**Pseudomonas aeruginosa PA14_15710 DUF2239 family protein**

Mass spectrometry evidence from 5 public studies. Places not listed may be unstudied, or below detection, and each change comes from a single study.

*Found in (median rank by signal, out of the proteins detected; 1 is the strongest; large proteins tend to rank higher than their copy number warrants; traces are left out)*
cultured cells  no. 1600 of 2700 (4 studies, 1100 to 2500)

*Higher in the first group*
Pseudomonas aeruginosa UCBPP-PA14 cells in MOPS minimal medium | nutrient-replete growth vs 48 h nitrogen starvation | 2× (n=4)

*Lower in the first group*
Pseudomonas aeruginosa PA14 liquid cultures | 6 h vs 1 h of growth | 1.7× (n=4)